Title: CILP (Cartilage intermediate layer protein), Equus caballus

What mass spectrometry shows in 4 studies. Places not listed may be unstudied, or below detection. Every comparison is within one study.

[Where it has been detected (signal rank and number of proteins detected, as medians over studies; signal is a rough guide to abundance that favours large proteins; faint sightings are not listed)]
  articular cartilage: #8 of 3000 (1 study)
  superficial digital flexor tendon: #35 of 4600 (1 study)
  deep digital flexor tendon: #53 of 3900 (1 study)
  common digital extensor tendon: #98 of 3800 (1 study)
  synovial fluid: #110 of 670 (1 study)

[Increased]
  laser-captured tendon fascicles from the superficial digital flexor tendon of horses; 1-2 years vs 3-6 months: quantified only in 1-2 years (n=4)

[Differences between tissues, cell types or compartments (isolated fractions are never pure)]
  Equus caballus; deep digital flexor tendon vs common digital extensor tendon: 1.7× higher (n=19)
  Equus caballus; superficial digital flexor tendon vs common digital extensor tendon: 3.5× higher (n=19)